Galacturonokinase (GALAK), Arabidopsis thaliana [Q8VYG2]

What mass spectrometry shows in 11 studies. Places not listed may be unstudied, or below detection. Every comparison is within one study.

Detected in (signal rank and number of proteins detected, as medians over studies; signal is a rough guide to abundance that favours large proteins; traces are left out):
• seedling [rank 2800 of 6100 (5 studies, 1700 to 3700)]
• root [rank 3300 of 7800 (2 studies, 3200 to 3400)]
• leaf epidermis [rank 2300 of 3700 (1 study)]
• leaf epidermis (Arabidopsis thaliana with Fusarium graminearum) [rank 2500 of 3600 (1 study)]
• whole plant [rank 3700 of 7700 (2 studies, 3300 to 4000)]

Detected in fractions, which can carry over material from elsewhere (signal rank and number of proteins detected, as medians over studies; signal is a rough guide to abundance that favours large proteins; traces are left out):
• hypocotyl, cytosol [rank 810 of 2900 (1 study)]

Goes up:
• imbibed (48 h) vs freshly harvested seeds, polysomal fraction [seeds of Arabidopsis thaliana accession Col-0]: 8.7× (n=3)

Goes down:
• Cvi-0 vs Col-0, imbibed seeds, monosomal fraction [seeds of Arabidopsis thaliana accession Cvi-0 vs seeds of Arabidopsis thaliana accession Col-0]: 3.2× (n=3)
• nitrogen starvation vs control with nitrogen [Arabidopsis thaliana Col-0 plants]: 2.6× (n=4)
• nitrogen starvation vs control with nitrogen, in atg5 knockout [Arabidopsis thaliana plants]: 2.5× (n=4)